# RAP1GDS1 – Rap1 GTPase-GDP dissociation stimulator 1, Felis catus

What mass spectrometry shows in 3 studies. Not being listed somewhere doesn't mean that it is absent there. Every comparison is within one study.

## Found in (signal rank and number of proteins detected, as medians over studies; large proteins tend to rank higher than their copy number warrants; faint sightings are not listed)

brain; no. 520 of 1300 (1 study)
blood serum; no. 670 of 1600 (1 study)
oocytes; no. 1800 of 3200 (1 study)